**XP_020939991.1, heterogeneous nuclear ribonucleoprotein H isoform X8, Sus scrofa**

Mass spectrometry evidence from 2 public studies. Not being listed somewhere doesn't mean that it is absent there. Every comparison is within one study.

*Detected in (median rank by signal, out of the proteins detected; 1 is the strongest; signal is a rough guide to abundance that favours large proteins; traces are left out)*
- skeletal muscle (thigh) [rank 350 of 1700 (1 study)]
- skeletal muscle (upper arm) [rank 370 of 1600 (1 study)]
- heart [rank 440 of 1300 (2 studies, 380 to 500)]